Macaca mulatta LOC702046 – Serpin B6

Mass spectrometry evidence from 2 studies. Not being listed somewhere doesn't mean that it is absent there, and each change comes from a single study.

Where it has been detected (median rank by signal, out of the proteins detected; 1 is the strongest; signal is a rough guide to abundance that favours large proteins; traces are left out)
- thyroid gland; #430 of 5000 (1 study)
- fallopian tube; #550 of 6400 (1 study)
- stomach; #710 of 6600 (1 study)
- femoral artery; #620 of 3500 (1 study)
- lung; #920 of 6200 (1 study)
- pancreas; #910 of 5300 (1 study)
- uterus; #890 of 4800 (1 study)
- ovary; #980 of 4400 (1 study)
- pituitary gland; #1300 of 7200 (1 study)
- carotid artery; #1200 of 4500 (1 study)
- ileocecum; #1400 of 5300 (1 study)
- thymus; #1600 of 6800 (1 study)
- cecum; #1700 of 6500 (1 study)
- seminal plasma; #910 of 1600 (1 study)
- aortic arch; #1600 of 4800 (1 study)
- facial skin; #1500 of 3400 (1 study)
- duodenum; #2300 of 5900 (1 study)
- liver; #2200 of 4900 (1 study)
- adrenal gland; #2700 of 7100 (1 study)
- femoral vein; #1900 of 3300 (1 study)
- frontal pole; #2600 of 6000 (1 study)
- spleen; #2800 of 6400 (1 study)
- skin of back; #2700 of 5300 (1 study)
- kidney; #2800 of 5900 (1 study)